trimethyllysine dioxygenase (CTHT_0067480), Chaetomium thermophilum

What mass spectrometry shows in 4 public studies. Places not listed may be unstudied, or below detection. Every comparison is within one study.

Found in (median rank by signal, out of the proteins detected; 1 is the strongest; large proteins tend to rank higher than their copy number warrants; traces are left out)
mycelium — rank 450 of 3700 (1 study)
cultured cells — rank 940 of 5000 (1 study)

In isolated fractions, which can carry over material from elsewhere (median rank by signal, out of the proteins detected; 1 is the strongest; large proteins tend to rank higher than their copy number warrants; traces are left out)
cultured cells, high-molecular-weight SEC fractions — rank 330 of 3000 (1 study)

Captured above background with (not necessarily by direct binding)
ribosome-pellet fraction of anti-FLAG pull-downs from Chaetomium thermophilum membranes; SND3-TwinStrep/CCDC47-FLAG pull-down vs wild-type control pull-down, both in the ribosome-pellet fraction: quantified only in SND3/CCDC47 pellet (n=4)